**Arabidopsis thaliana At5g08690 (ATP synthase subunit beta-2, mitochondrial)**

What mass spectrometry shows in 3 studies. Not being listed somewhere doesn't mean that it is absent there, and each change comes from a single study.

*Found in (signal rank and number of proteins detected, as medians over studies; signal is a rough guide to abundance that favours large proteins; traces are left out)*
• embryo  rank 15 of 1900 (1 study)
• seed  rank 130 of 1400 (1 study)

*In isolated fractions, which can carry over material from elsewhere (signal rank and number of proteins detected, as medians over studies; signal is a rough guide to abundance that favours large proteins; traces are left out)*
• cultured cells, clathrin-coated vesicles  rank 160 of 3400 (1 study)

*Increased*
• seeds of Arabidopsis thaliana Col-0 | 48 h vs 26 h after imbibition | 1.8× (n=3)